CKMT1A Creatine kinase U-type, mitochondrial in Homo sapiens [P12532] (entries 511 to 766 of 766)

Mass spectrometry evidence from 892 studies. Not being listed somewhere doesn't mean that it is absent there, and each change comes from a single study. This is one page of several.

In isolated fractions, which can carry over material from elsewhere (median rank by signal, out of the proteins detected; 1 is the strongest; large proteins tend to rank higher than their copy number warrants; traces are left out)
- HCT116 cells, mitochondria  rank 400 of 1900 (2 studies, 120 to 670)
- bronchial epithelial cells, mucus  rank 580 of 4000 (1 study)
- HEK293T cells, lysosomes  rank 490 of 2700 (1 study)
- HCT116 cells, nucleus  rank 570 of 3700 (2 studies, 540 to 610)
- DOK cells, migrasomes  rank 450 of 2300 (1 study)
- HEK293 cells, soluble fraction  rank 700 of 4300 (1 study)
- neuroblastoma xenograft, plasma membrane  rank 720 of 4300 (1 study)
- NCCIT cells, membranes  rank 640 of 3400 (1 study)
- induced pluripotent stem cells, mitochondria-enriched membranes  rank 640 of 3300 (1 study)
- BxPC-3 cells, culture medium  rank 560 of 2600 (1 study)
- HCT116 cells, cytoplasm  rank 650 of 3200 (1 study)
- U2OS cells, mitochondria  rank 530 of 2100 (1 study)
- brain, sarkosyl-insoluble fraction  rank 580 of 2500 (1 study)
- HEK293T cells, FUS droplets  rank 570 of 2400 (1 study)
- pancreatic ductal adenocarcinoma cells, secretome  rank 670 of 3100 (1 study)
- nasal epithelial cells, mucus  rank 760 of 4000 (1 study)
- MDA-MB-231 cells, extracellular vesicles  rank 570 of 2100 (1 study)
- A549 cells, late endosomes (Homo sapiens with Influenza A virus)  rank 1100 of 7200 (1 study)
- T128 cells, cell surface  rank 670 of 2800 (1 study)
- iPSC-derived cortical neurons, insoluble fraction  rank 730 of 3200 (1 study)
- HEK293F cells, cytoplasm  rank 990 of 5700 (1 study)
- BEAS-2B cells, nucleus  rank 790 of 3600 (1 study)
- naive pluripotent stem cells, chromatin  rank 1000 of 5600 (1 study)
- 16HBE14o- cells, microvesicles  rank 930 of 3800 (1 study)
- HEK293T cells, microsomes  rank 1200 of 6400 (1 study)
- PNT2 cells, membranes  rank 870 of 3000 (1 study)
- HEK293F cells, nucleus  rank 1200 of 5100 (1 study)
- 16HBE14o- cells, microvesicles (Homo sapiens with Mycobacteroides abscessus)  rank 1200 of 4500 (1 study)
- LAPC-4 cells, extracellular vesicles  rank 1300 of 5600 (1 study)
- PC-3 cells, membranes  rank 1300 of 4600 (1 study)
- A549 cells, early endosomes (Homo sapiens with Influenza A virus)  rank 1700 of 7400 (1 study)

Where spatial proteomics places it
- mitochondrion  U2OS cells, Flp-In 293 cells, HEK293 cells, A549 cells

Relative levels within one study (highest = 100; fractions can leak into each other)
- prostate cancer cell lines 100, large intestine cancer cell lines 23, upper aerodigestive tract cancer cell lines 21, breast cancer cell lines 14, down to pleura cancer cell lines 2
- RERF-LC-KJ cells 100, PC-3 cells 81, ABC-1 cells 15
- MDA-MB-453 cells 100, HCC2157 cells 82, HCC1599 cells 68, SUM185PE cells 51, down to BT-549 cells 29
- induced pluripotent stem cells 100, embryoid bodies 42, foreskin fibroblasts 7
- induced pluripotent stem cells 100, HT-29 cells 52, RKO cells 21
- embryonic stem cells 100, embryoid bodies 60, foreskin fibroblasts 38
- embryonic stem cells 100, embryoid bodies 73, foreskin fibroblasts 41
- PLB-985 cells 100, SKM-1 cells 8, SIG-M5 cells 3, U-937 cells 1, down to THP-1 cells 1
- G-361 cells 100, SK-MEL-3 cells 12, SH-4 cells 3, SK-MEL-1 cells 2, down to RPMI-7951 cells 1
- A3 cells 100, P12-ICHIKAWA cells 54, RCH-ACV cells 25, NALM-16 cells 23, down to PF-382 cells 7
- TT cells 100, COR-L24 cells 43, SU.86.86 cells 26, KYSE-270 cells 9
- embryonic stem cells 100, 2102Ep cells 38
- spinal cord 100, striatum 10, cerebellar white matter 9
- SK-BR-3 cells membranes 100, PNT2 cells membranes 22, Caco-2 cells membranes 5
- induced pluripotent stem cells 100, iPSC-derived endothelial cells 3
- HEK293T cells 100, CAL-33 cells 48, SK-N-AS cells 8, Jurkat cells 2
- skull 100, vertebra 29
- HEK293T cells 100, HCT116 cells 24, U2OS cells 8, RPE1 cells 4
- HuH-1 cells 100, HuH-6 cells 38, Huh7 cells 11, HepG2 cells 9, down to Hep3B cells 4
- MCF7 cells 100, LPS141 cells 19, K562 cells 8, A431 cells 5, down to NCI-H1975 cells 4
- pancreatic cancer cell lines culture medium 100, colorectal cancer cell lines culture medium 91, lung cancer cell lines culture medium 65, cancer-associated fibroblasts culture medium 57
- AsPC-1 cells 100, HPAC cells 13, MIA PaCa-2 cells 10, SW1990 cells 7, down to PANC-1 cells 5
- LNCaP cells 100, HEK293 cells 30, MCF7 cells 15, RKO cells 8, down to Jurkat cells 1
- HuH-1 cells 100, Huh-6 cells 38, Huh7 cells 11, HepG2 cells 9, down to Hep3B cells 4
- NCI-H1437 cells culture medium 100, NCI-H23 cells culture medium 54, NCI-H1975 cells culture medium 16
- A2780 cells 100, NIH:OVCAR-3 cells 58, CaOV3 cells 54, IGROV1 cells 18, down to KURAMOCHI cells 2
- T47D cells mitochondria 100, MCF-12F cells mitochondria 58, MDA-MB-231 cells mitochondria 3
- K562 cells 100, MOLM-16 cells 38, NOMO-1 cells 9
- MCF10A cells 100, BT-549 cells 1, MDA-MB-231 cells 1
- fractions of HEK293T cells: whole 100, microsomes 65, REEP5-positive ER membrane vesicles 47
- fractions of HEK293T cells: whole 100, microsomes 52, SEC61b-positive ER membrane vesicles 39

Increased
- human A549 cells; PR8 wild-type influenza A virus infection vs mock: 1.5x (n=6)
- primary human alveolar type 2 epithelial cells cultured in decellularized human lung slices (newly synthesized proteins); day 13 vs day 7 of culture, cells from healthy lungs: 1.8x (n=5)
- fresh-frozen tumour tissue from patients with liver or bile duct cancers; perihilar cholangiocarcinoma vs intrahepatic cholangiocarcinoma on normal liver: 13x (n=5)
- surgically resected breast tissue from patients with triple-negative breast cancer; triple-negative breast tumor vs matched adjacent non-tumor tissue: 2.7x (n=9)
- human pluripotent stem cell-derived cardiac organoids; directed maturation protocol vs serum-free protocol: 2x (n=4)
- human CHLA-25 Ewing sarcoma cells with doxycycline-inducible EWSR1-ERG shRNA; doxycycline-induced EWSR1-ERG knockdown vs untreated: 3.9x (n=3)
- differentiated epithelial cells of human colon organoids grown in vitro vs stem cells of human colon organoids grown in vitro; differentiated cells vs stem cells: 1.7x (n=3)
- 10-week cortical organoids differentiated from human induced pluripotent stem cells vs human induced pluripotent stem cells (UCLiOO017-A-1 line); cortical organoids (IDMA medium) vs undifferentiated iPSCs: 2x (n=3)
- 10-week cortical organoids differentiated from human induced pluripotent stem cells vs human induced pluripotent stem cells (UCLiOO017-A-1 line); cortical organoids (BrainPhys medium) vs undifferentiated iPSCs: 3x (n=3)
- cultured human cancer cells carrying mutant p53 R273H; p53 and p62 double knockdown vs control shRNA: 1.5x (n=2)
- human neural stem cells differentiated in culture for 14 days vs human neural stem cells in culture; 14 days of differentiation (PBS) vs undifferentiated: 4.3x (n=3)
- adipocytes differentiated in culture from stromal vascular fraction cells of human subcutaneous adipose tissue; rosiglitazone vs solvent control: 7.1x (n=7)
- microdissected parenchymal regions of pancreas from pancreatic ductal adenocarcinoma patients; neoplastic parenchyma vs histologically healthy acinar parenchyma: 18x (n=9)
- patient-derived GNS166 glioma stem cells cultured as adherent neural stem cell cultures; 5 µM FRB44 vs untreated: 3.1x (n=4)
- patient-derived GNS166 glioma stem cells cultured as adherent neural stem cell cultures; 5 µM FRB56 vs untreated: 3.4x (n=4)
- human GSC456 glioblastoma stem cells; YRDC knockdown vs control knockdown, both in high threonine medium: 1.5x (n=4)
- human HaCaT keratinocyte cell line; conditioned medium from UVA-irradiated NHEK vs from non-irradiated NHEK: 1.7x (n=7)
- culture medium of human HaCaT keratinocytes; V8 protease (24 h) vs vehicle control: 1.6x (n=5)
- human HCT116 colorectal cancer cells; BRG1 knockout after 8 months vs early time point: 2x (n=2)
- human HEK293 cells; SDHA knockout vs control: 1.7x (n=3)
- human HEK293 wild-type cells; hypoxia (1% O2, 1 week) vs normoxia (21% O2): 1.9x (n=3)
- human HEK293T cells; ATP5PD knockout vs wild type: 1.8x (n=3)
- human iPSC-derived NGN2-induced glial-free excitatory neurons (igNeurons) differentiated from iPSCs; 9 days of differentiation vs undifferentiated iPSCs: 1.5x (n=3)
- human iPSC-derived NGN2-induced glial-free excitatory neurons (igNeurons) differentiated from iPSCs; day 40 neurons vs undifferentiated iPSCs: 8.5x (n=3)
- human induced pluripotent stem cells 201B7 vs human dermal fibroblasts HDF1388 in culture; iPSC 201B7 vs parental dermal fibroblasts: quantified only in iPSC (n=3)
- laser-microdissected inner epidermis (excluding stratum corneum) of human skin biopsies; lesional vs non-lesional skin of psoriasis patients: 1.5x (n=8)
- laser-microdissected inner epidermis (excluding stratum corneum) of human skin biopsies; lesional psoriasis skin vs healthy control skin: 1.8x (n=8)
- human induced pluripotent stem cells differentiated into keratinocytes in culture; passage 0 vs day 17 of differentiation: 4.6x (n=5)
- human KOLF2.1J iPSCs differentiated into neurons in culture; day 7 of neuronal differentiation vs undifferentiated iPSCs: 2.3x (n=5)
- human KOLF2.1J iPSCs differentiated into neurons in culture; day 10 of neuronal differentiation vs undifferentiated iPSCs: 2.5x (n=5)
- human KOLF2.1J iPSCs differentiated into neurons in culture; day 14 of neuronal differentiation vs undifferentiated iPSCs: 2.6x (n=5)
- human KOLF2.1J iPSCs differentiated into neurons in culture; day 21 of neuronal differentiation vs undifferentiated iPSCs: 2.8x (n=5)
- human KOLF2.1J iPSCs differentiated into neurons in culture; day 28 of neuronal differentiation vs undifferentiated iPSCs: 3.3x (n=5)
- human jejunal enteroids derived from adult stem cells; basal-out suspension culture vs Matrigel culture, both in differentiation medium for 6 days: 2x (n=4)
- human K562 leukemia cells; CDS2 knockout vs control sgRNA: 1.8x (n=4)
- adjacent non-tumour kidney tissue from patients with chromophobe renal cell carcinoma; chromophobe renal cell carcinoma tumour vs adjacent healthy kidney tissue: 61x (n=10)
- human LNCaP cells grown in charcoal-stripped serum medium; 10 nM R1881 vs ethanol vehicle: 1.6x (n=3)
- airway cells laser-microdissected from human lung tissue sections; fibrotic uninvolved airways vs non-fibrotic control airways: 2.9x (n=6)
- airway cells laser-microdissected from human lung tissue sections; fibrotic honeycomb airways vs non-fibrotic control airways: 2.4x (n=6)
- early-stage non-small cell lung cancer tumours; squamous cell carcinoma vs adenocarcinoma: 1.4x (n=32)
- human MCF-7 breast cancer cells FACS-sorted from 3D spheroids; co-culture with neural progenitor cells vs spheroids alone: 2.3x (n=4)
- human MM.1S multiple myeloma cells; YKL-06-102 (24 h) vs DMSO: 1.5x (n=2)
- human NCI-H929 multiple myeloma cells; KANSL2 overexpression vs empty-vector control: 1.6x (n=4)
- human OE33 oesophageal adenocarcinoma cells; radioresistant OE33R vs parental radiosensitive OE33P: 24x (n=4)
- human OMM2.5 uveal melanoma cells expressing Cas9 with a doxycycline-inducible CDS2 sgRNA; doxycycline-induced CDS2 knockout vs DMSO vehicle: 1.6x (n=3)
- human PANC-1 pancreatic cancer cells; RMC-7977 (168 h) vs DMSO: 3.7x (n=3)
- formalin-fixed paraffin-embedded pancreas tissue from people; acinar cell carcinoma vs normal: 3.1x (n=9)
- formalin-fixed paraffin-embedded pancreas tissue from people; pancreatic ductal adenocarcinoma vs normal: 4.5x (n=9)
- pancreatic cells differentiated in vitro from human embryonic stem cell line HUES8; day 59 duct-like organoids vs day 13 pancreatic progenitors: 11x (n=3)
- human PaTu-8902 pancreatic cancer cells; 500 nM brequinar (7 days) vs DMSO: 1.7x (n=3)
- human PaTu-8902 pancreatic cancer cells; 5 uM brequinar (7 days) vs DMSO: 1.8x (n=3)
- human PaTu-8988T pancreatic cancer cells; 5 uM brequinar (24 h) vs DMSO: 1.3x (n=3)
- human PC-3 prostate cancer cells; long-term zinc treatment vs untreated: 4.3x (n=3)
- single human PC3 prostate cancer cells; cisplatin-induced drug-resistant cells vs parental: 2.8x (n=72)
- bioprinted 3D vascularized placenta barrier tissue models made from primary human trophoblasts and stroma cells; late-stage vs early-stage model: 3.3x (n=3)
- laser-microdissected cells from formalin-fixed prostate tissue of a patient with signet ring cell carcinoma; signet ring carcinoma cells vs non-cancerous epithelial cells: 17x (n=3)
- human ReNcell neural stem cells differentiated into neurons; day 3 vs day 0 of neuronal induction, 2D culture: 2.5x (n=2)
- human ReNcell neural stem cells differentiated into neurons; day 8 vs day 0 of neuronal induction, 2D culture: 3.2x (n=2)
- human ReNcell neural stem cells differentiated into neurons; day 18 vs day 0 of neuronal induction, 2D culture: 3.1x (n=2)
- in vitro differentiated human SGBS adipocytes; rosiglitazone vs DMSO (8 days): 2.1x (n=3)
- in vitro differentiated human SGBS adipocytes; 10 µM TBBPS vs DMSO (8 days): 1.5x (n=4)
- human SH-SY5Y neuroblastoma cells; differentiated vs undifferentiated, wild type: 1.8x (n=3)
- human SH-SY5Y neuroblastoma cells; FT671 vs DMSO, undifferentiated: 3.3x (n=3)
- human SH-SY5Y neuroblastoma cells; retinoic acid in 10% FBS for 6 days vs undifferentiated: 1.7x (n=3)
- skin biopsies of human volunteers and psoriasis patients; psoriatic lesional skin vs healthy skin: 3.2x (n=5)
- skin biopsies of human volunteers and psoriasis patients; lesional vs normally looking skin of psoriasis patients: 1.9x (n=5)
- human SK-MEL-2 melanoma cells; CDS2 knockout vs control sgRNA: 4.7x (n=4)
- human SW620 colorectal cancer cells; oxaliplatin vs untreated, both with OGT knockdown: 3.8x (n=3)
- intact dorsal forebrain-enriched telencephalic organoids grown from human H9 embryonic stem cells; day 90 vs day 60: 1.9x (n=3)
- PMA-differentiated human THP-1 macrophages vs human THP-1 cells; PMA-differentiated M0 macrophages vs undifferentiated THP-1 monocytes: quantified only in M0 (n=3)
- PMA-differentiated human THP-1 macrophages; M2-like polarization (IL-4 + IL-13) vs M0 macrophages: 1.7x (n=3)
- human U1 promonocytic cells latently infected with HIV-1; prostratin vs untreated: 1.9x (n=3)
- human U1 promonocytic cells latently infected with HIV-1; DON vs untreated: 2.3x (n=3)
- human U1 promonocytic cells latently infected with HIV-1; DON plus prostratin vs untreated: 4.4x (n=3)
- human UOK257 renal carcinoma cells; FLCN-deficient vs FLCN-reconstituted: quantified only in FLCN negative (n=2)

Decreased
- human 5637 bladder cancer cells; gemcitabine plus cisplatin-resistant derivative vs parental line: 7.4x (n=3)
- ascending colon biopsies from pediatric patients; Crohn's disease affected area vs control: 2.3x (n=32)
- brain organoids derived from human induced pluripotent stem cells; prototypic OROV BeAn infection vs mock: 2.1x (n=3)
- human BT-549 breast cancer cells vs human MCF-10A breast epithelial cells; BT-549 triple-negative breast cancer cells vs non-tumorigenic MCF-10A cells: 120x (n=9)
- human cerebral organoids derived from stem cells; day 25 vs day 0 of differentiation: 1.9x (n=4)
- human cerebral organoids derived from stem cells; day 43 vs day 0 of differentiation: 2x (n=4)
- human cerebral organoids derived from stem cells; day 70 vs day 0 of differentiation: 1.5x (n=4)
- human cerebral organoids derived from stem cells; day 120 vs day 0 of differentiation: 1.4x (n=4)
- extracellular vesicles isolated from the interstitium of human colon tissue; colon tumour vs non-tumour mucosa: 2.6x (n=10)
- colon tissue from colorectal cancer patients; colorectal cancer tumor vs adjacent normal tissue: 1.6x (n=45)
- colorectal carcinoma tissue vs colorectal adenoma tissue; colorectal cancer vs adenoma: 2x (n=30)
- cultured human cells; covalent PIN1 inhibitor CL71 vs DMSO: 1.4x (n=2)
- cultured human cells; covalent PIN1 inhibitor CL74 vs DMSO: 1.3x (n=2)
- conditioned medium of human DiFi colorectal cancer cells; 3D bioreactor vs 2D plate culture, supermeres: 11x (n=3)
- embryoid bodies differentiated from human hi12 iPSCs vs human hi12 induced pluripotent stem cells; embryoid bodies vs iPSCs: 2.3x (n=3)
- embryoid bodies differentiated from human H9 embryonic stem cells vs human H9 embryonic stem cells; embryoid body differentiation vs undifferentiated stem cells: 1.7x (n=3)
- embryoid bodies differentiated from human HS980 embryonic stem cells vs human HS980 embryonic stem cells; embryoid body differentiation vs undifferentiated stem cells: 1.4x (n=3)
- primary normal human epidermal keratinocytes (NHEK) expanded in culture; UVA irradiation (7 days) vs unirradiated: 1.6x (n=3)
- human H460 lung cancer cells; TM9SF2 knockdown vs non-targeting shRNA control: 2.5x (n=3)
- human HCC827 lung adenocarcinoma cells; gefitinib-resistant HCC827/GR vs parental HCC827: quantified only in HCC827 parental (n=3)
- human HCT116 colorectal cancer cells; CSC-enriched spheroids in serum-free 3D culture vs adherent parental cells in serum-containing medium: 1.7x (n=3)
- human FreeStyle 293-F (HEK293) suspension cells; AAV5 triple transfection (72 h) vs mock transfection: 2.1x (n=3)
- human HEK293T cells; chronic heat stress 39 °C for 1 day vs 37 °C, wild type: 1.6x (n=3)
- human induced pluripotent stem cells undergoing hepatogenic differentiation; day 12 of hepatogenic differentiation vs day 0 undifferentiated: 2.9x (n=4)
- human induced pluripotent stem cells undergoing hepatogenic differentiation; day 20 of HC3X differentiation vs day 0 undifferentiated: 3.1x (n=4)
- human Huh7 hepatoma cells; MERS-CoV infection (24 h) vs mock: 1.4x (n=3)
- induced hepatocytes differentiated from human iPSCs in culture vs human induced pluripotent stem cells; induced hepatocytes vs iPSCs, both control: 5.9x (n=5)
- H9 human embryonic stem cells differentiating into induced neurons by NGN2 induction; day 2 vs day 0 of neuronal differentiation: 1.4x (n=2)
- H9 human embryonic stem cells differentiating into induced neurons by NGN2 induction; day 4 vs day 0 of neuronal differentiation: 1.7x (n=2)
- H9 human embryonic stem cells differentiating into induced neurons by NGN2 induction; day 6 vs day 0 of neuronal differentiation: 1.9x (n=2)
- H9 human embryonic stem cells differentiating into induced neurons by NGN2 induction; day 8 vs day 0 of neuronal differentiation: 1.6x (n=2); this study has 2 more such comparisons
- human iPSC-derived cardiomyocytes; day 60 vs day 5 of maturation, wild type: 13x (n=3)
- human iPSC-derived endothelial cells vs human induced pluripotent stem cells; iPSC-derived endothelial cells (day 21) vs undifferentiated iPSCs: 31x (n=3)
- human induced pluripotent stem cells differentiated into keratinocytes in culture; day 17 of differentiation vs day 0: 3.7x (n=5)
- human NGN3-inducible iPSC-derived neurons (NGN3m line) differentiated in culture; day 3 vs day 0 of doxycycline-induced NGN3 differentiation: 1.7x (n=3)
- human Ff-I01 iPSCs differentiated into hepatocyte-like cells in 2D culture; day 4 of differentiation vs day 0 iPSCs: 3.5x (n=2)
- human Ff-I01 iPSCs differentiated into hepatocyte-like cells in 2D culture; day 7 of differentiation vs day 0 iPSCs: 8.4x (n=3)
- human Ff-I01 iPSCs differentiated into hepatocyte-like cells in 2D culture; day 9 of differentiation vs day 0 iPSCs: 17x (n=3)
- human Ff-I01 iPSCs differentiated into hepatocyte-like cells in 2D culture; day 11 of differentiation vs day 0 iPSCs: 34x (n=3); this study has 3 more such comparisons
- human K029A melanoma cells; chronic BRAF-inhibitor resistant vs parental, both DMSO-treated: 32x (n=3)
- human LNCaP prostate cancer cells grown as 3D organoids in matrix; bicalutamide-resistant vs parental: 1.7x (n=4)
- membrane proteins from human lung adenocarcinoma cell lines; CL1-5 cell line vs CL1-0 cell line: quantified only in CL1-0 (n=3)
- human LX2 hepatic stellate cells; TGFb vs serum-free medium alone: 2x (n=3)
- human LX-2 hepatic stellate cell line lysates; TGF-β1 vs untreated: 2.4x (n=6)
- FACS-sorted green-labelled human M1B26 cells (transformed MCF10A derivative) vs FACS-sorted red-labelled human MCF10A breast epithelial cells; transformed M1B26 cells vs MCF10A cells: 1.6x (n=5)
- human MCF10A cells; TGF-β1 (10 days) vs untreated: 1.9x (n=2)
- human MDA-MB-231 breast cancer cells vs human MCF-10A breast epithelial cells; MDA-MB-231 triple-negative breast cancer cells vs non-tumorigenic MCF-10A cells: 210x (n=9)
- human NCI-H1975 lung carcinoma cells; TGF-beta (24 h) vs unstimulated: 1.8x (n=3)
- 3D neural stem cell spheroids derived from human SBAD2 iPSCs by neural induction vs human SBAD2 induced pluripotent stem cells; day 21 neural stem cells vs day 0 iPSCs: 3.1x (n=5)
- human PC3 prostate cancer cells vs human RWPE-1 benign prostate epithelial cells; PC3 prostate cancer cells vs benign RWPE-1 cells, both in MEM: 17x (n=3)
- human SH-SY5Y neuroblastoma cells; heterozygous USP7 knockout vs wild type, undifferentiated: 2x (n=3)
- human SH-SY5Y neuroblastoma cells; heterozygous USP7 knockout vs wild type, differentiated: 1.5x (n=3)
- human SH-SY5Y neuroblastoma cells; differentiation for 10 days vs undifferentiated, wild type: 1.8x (n=3)
- full-thickness skin biopsies from leg wounds of healthy older adults; 2 days after wounding vs 1 day after wounding: 1.4x (n=14)
- human pluripotent stem cells differentiating into cerebral organoids; 4 days vs 0 min of differentiation: 2x (n=4)
- human pluripotent stem cells differentiating into cerebral organoids; 8 days vs 0 min of differentiation: 2.2x (n=4)
- syncytiotrophoblasts differentiated in culture from human trophoblast stem cells; BAP1 overexpression vs control, after syncytiotrophoblast differentiation: 2.2x (n=3)
- human U-2 OS osteosarcoma cells; CPSF6 knockdown vs non-silencing control, both at 32 °C: 1.6x (n=4)

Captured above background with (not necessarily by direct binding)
- anti-FLAG pull-downs from human 293 cells transfected with FLAG-AK2 vs anti-FLAG pull-downs from human 293 cells transfected with empty vector; FLAG-AK2 pull-down vs empty vector pull-down, both SDA crosslinked in cells: 17x (n=3)
- human cerebrospinal fluid peptides in the flow-through of mixed-mode anion exchange glycopeptide enrichment; nanoparticle set B enrichment vs no nanoparticles: quantified only in Nanoparticle B (n=2)
- GFP pull-downs from human cells; full-length MKLP2-GFP pull-down vs GFP alone: quantified only in MKLP2 full-length (n=3)
- anti-FLAG pull-downs from DSP cross-linked human cultured cells; COA7-Flag pull-down vs wild-type control pull-down, galactose medium: 5.2x (n=3)
- anti-FLAG pull-downs from human cultured cells; COA7-Flag pull-down vs wild-type control, Triton X-100: 2.9x (n=3)
- streptavidin pull-downs from human cultured cells expressing BirA*-Flag fusions; PHB2-BirA*-Flag pull-down vs BirA*-Flag alone: 120x (n=3)
- GFP-Trap pull-downs from human HEK293 cells overexpressing EGFP-tagged constructs; EGFP-MAST1 truncation mast27 pull-down vs EGFP alone: 18x (n=3)
- anti-HA immunoprecipitates from human HEK293 Flp-In T-REx cells lysed under native conditions; HA-ALR pull-down vs mock pull-down: quantified only in ALR-HA (n=4)
- pull-downs with recombinant K57A-Rlig1 from lysates of human HEK293 Rlig1-knockout cells vs pull-downs with beads alone from lysates of human HEK293 Rlig1-knockout cells; K57A-Rlig1 pull-down vs bead control, unstressed cells: 6.1x (n=3)
- pull-downs with recombinant AMP-Rlig1 from lysates of human HEK293 Rlig1-knockout cells vs pull-downs with beads alone from lysates of human HEK293 Rlig1-knockout cells; AMP-Rlig1 pull-down vs bead control, menadione-treated cells: 5.4x (n=3)
- pull-downs with recombinant K57A-Rlig1 from lysates of human HEK293 Rlig1-knockout cells vs pull-downs with beads alone from lysates of human HEK293 Rlig1-knockout cells; K57A-Rlig1 pull-down vs bead control, menadione-treated cells: 3.7x (n=3)
- endogenous immunopurifications from human HEK293A cells; YAP1 antibody IP in parental cells vs YAP1 antibody IP in YAP1 knockout cells: 2.2x (n=3)
- human HEK293T cells, nucleus proximity-labeling samples; BmTyr with Cu labeling vs untransfected: 3.9x (n=3)
- StrepII pull-downs from human HEK293T cells; StrepII-GIGYF2 pull-down vs mock transfection beads: 3.3x (n=3)
- StrepII pull-downs from human HEK293T cells; StrepII-GIGYF2 pull-down with RNase A vs mock transfection beads: 7.9x (n=3)
- StrepII pull-downs from human HEK293T cells; StrepII-GIGYF2 pull-down from spliceostatin A-treated cells vs mock transfection beads: 2.7x (n=3)
- streptavidin pull-downs from methanol-fixed human HEK293T cells expressing profilin 1 variants, labelled in trans with antibody-APEX2; SunTag-tagged PFN1 C71G vs untagged PFN1 C71G: 2.3x (n=3)
- human HEK293T cells expressing EMC3-mScarlet epitope-tag constructs; ER-tag anti-HA IP vs control-tag IP: quantified only in ER IP (n=3)
- anti-His pull-downs from human HEK293T Flp-In T-REx cells after DSP cross-linking and digitonin lysis; AFG3L2-His pull-down vs cells without His-tagged bait: 2.4x (n=4)
- anti-His pull-downs from human HEK293T Flp-In T-REx cells after DSP cross-linking and digitonin lysis; AFG3L2 E408Q-His pull-down vs cells without His-tagged bait: 3.2x (n=4)
- APEX2 proximity-labelling streptavidin pull-downs from human U2OS Flp-In T-REx cells expressing mitochondria-anchored FRB-FIS1; APEX2-ULK1-K46I vs APEX2 alone, both tethered to mitochondria: 3.1x (n=3)

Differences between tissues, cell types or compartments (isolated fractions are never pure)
- Homo sapiens A549 cells; late vs early endosomes, infected without amphotericin B: 2x higher (n=3)
- Homo sapiens culture medium; CAF secretome vs colorectal cancer cell secretome: 1.5x lower (n=9)
- Homo sapiens; artery vs adjacent parenchyma, non-demented control: 4.3x lower (n=4)
- cortical brain tissue of healthy adult humans; isolated cerebral vessels vs bulk cortical tissue: 3.2x lower (n=4)
- Homo sapiens cultured cells; nucleus vs cytoplasm in mock-infected cells: 4.7x lower (n=4)
- Homo sapiens; cultured fibroblasts vs cultured keratinocytes: quantified only in keratinocytes (n=5)
- conditioned medium of human DiFi colorectal cancer cells; supermeres vs extracellular vesicle pellet, 2D culture: 2.1x higher (n=3)
- conditioned medium of human DiFi colorectal cancer cells; supermeres vs extracellular vesicle pellet, 3D culture: 14x lower (n=3)
- conditioned medium of human DiFi colorectal cancer cells grown in a 3D hollow-fiber bioreactor; heavy EVs vs small EVs: quantified only in Heavy EVs (n=4)
- Homo sapiens; embryonic stem cells vs foreskin fibroblasts: quantified only in hESCs (n=3)
- laser-microdissected epithelial cells from human fallopian tube lesions and high-grade serous carcinoma; FOXJ1-positive vs FOXJ1-negative epithelium: 1.6x higher (n=25)
- Homo sapiens; fibroblasts vs iPSCs: 14x lower (n=3)
- Homo sapiens; foreskin fibroblasts vs H9 embryonic stem cells: 2.6x lower (n=3)
- Homo sapiens; foreskin fibroblasts vs HS980 embryonic stem cells: 2.4x lower (n=3)
- Homo sapiens; HCT116 vs HCT15 cells, both with BSA vehicle: 1.8x higher (n=6)
- human HEK293T cells expressing cleavable epitope-tagged REEP5; microsomes vs cell lysate: 1.6x lower (n=3)
- human HEK293T cells expressing cleavable epitope-tagged SEC61b; microsomes vs cell lysate: 2x lower (n=3)
- Homo sapiens; HT-29 cells vs iPSCs: 1.9x lower (n=3)
- Homo sapiens; Huh-7 Lunet hepatoma cells vs HEK293 cells: quantified only in HEK293 (n=4)
- Homo sapiens; HUVECs vs iPSCs: quantified only in iPSC (n=3)
- Homo sapiens; KURAMOCHI vs OVSAHO cells: 4.8x lower (n=6)
- Homo sapiens; KURAMOCHI vs NIHOVCAR3 cells: 27x lower (n=6)
- Homo sapiens; KURAMOCHI vs CAOV3 cells: 25x lower (n=6)
- Homo sapiens; hSYN1::dTomato+ neurons vs SOX2::EGFP+ progenitors at day 40: 2.9x higher (n=3)
- Homo sapiens; hSYN1::dTomato+ neurons vs SOX2::EGFP+ progenitors at day 60: 3.4x higher (n=3)
- Homo sapiens; hSYN1::dTomato+ neurons vs SOX2::EGFP+ progenitors at day 90: 2.6x higher (n=3)
- Homo sapiens; hSYN1::dTomato+ neurons vs SOX2::EGFP+ progenitors at day 120: 2.6x higher (n=3)
- Homo sapiens; ductal organoids vs exocrine tissue: 33x higher (n=2)
- Homo sapiens; islets vs exocrine tissue, non-pregnant: 8.6x higher (n=6)
- Homo sapiens; stroma vs tumor epithelium: 12x lower (n=15)
- Homo sapiens; PC3 vs 22RV1 cells, both vehicle controls in full medium: 21x lower (n=2)
- Homo sapiens; RKO cells vs iPSCs: 4.7x lower (n=3)
- Homo sapiens; SCC-25 cells vs HSC-6 cells: 5.1x higher (n=3)
- Homo sapiens; skull vs pelvis: 3.6x higher (n=15)
- Homo sapiens; skull vs vertebra: 2.6x higher (n=15)
- formalin-fixed paraffin-embedded mid-gestation human fetal brain tissue (14-16 gestational weeks); spinal cord vs cerebral cortex: 8.8x higher (n=6)
- laser-microdissected formalin-fixed post-mortem human brain tissue; white matter vs cortex in control brain: 2.8x lower (n=3)

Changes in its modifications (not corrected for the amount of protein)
- K78 acetylation (P12532): human HAP1 cells; HDAC3 knockout with catalytically inactive HDAC3 vs wild type: 2.1x lower (n=3)
- T322 phosphorylation (P12532): human BT-474 cells; 10% serum (10 min) vs untreated: 9x higher (n=4)